**mexC (Resistance-Nodulation-Cell Division (RND) multidrug efflux membrane fusion protein MexC), Pseudomonas aeruginosa [G3XD25]**

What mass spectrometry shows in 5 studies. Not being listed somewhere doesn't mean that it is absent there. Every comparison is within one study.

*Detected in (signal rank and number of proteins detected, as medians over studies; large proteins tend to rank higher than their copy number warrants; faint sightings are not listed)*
  cultured cells (Pseudomonas aeruginosa with Pseudomonas phage phiKZ)  no. 900 of 3000 (2 studies, 500 to 1300)
  cultured cells (Pseudomonas aeruginosa with Pseudomonas phage WCHPA-P1)  no. 2000 of 3400 (1 study)

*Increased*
  oxaborole-resistant mutant 10 vs wild type, in Pseudomonas aeruginosa cultured in LB medium to early stationary phase: 3.2× (n=4)
  oxaborole-resistant mutant 11 vs wild type, in Pseudomonas aeruginosa cultured in LB medium to early stationary phase: 2.2× (n=4)
  nutrient-replete growth vs 48 h nitrogen starvation, in Pseudomonas aeruginosa UCBPP-PA14 cells in MOPS minimal medium: 5× (n=4)